**DMT1 (DNA (cytosine-5)-methyltransferase 1), Arabidopsis thaliana**

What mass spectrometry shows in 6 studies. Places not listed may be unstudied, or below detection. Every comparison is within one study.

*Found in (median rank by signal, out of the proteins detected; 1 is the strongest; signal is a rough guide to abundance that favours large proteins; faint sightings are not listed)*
embryo  rank 870 of 1900 (1 study)
seedling  rank 2500 of 5400 (2 studies, 1800 to 3300)

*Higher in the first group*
Arabidopsis thaliana suspension cell cultures | phosphate vs phosphate-starved | 1.9-fold (n=4)

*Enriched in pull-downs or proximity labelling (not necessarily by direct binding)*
streptavidin pull-downs of biotinylated proteins from Arabidopsis thaliana seedlings | Turbo-FMT pull-down vs Turbo-YFP pull-down | 6.3-fold (n=3)

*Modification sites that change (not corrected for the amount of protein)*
K334 ubiquitination (K-ε-GG) (P34881): 10-day-old Arabidopsis thaliana seedlings | dexamethasone (10 µM, 6 h, VND7 induction) vs mock, in VND7-VP16-GR line | quantified only in VND7 mock (n=4)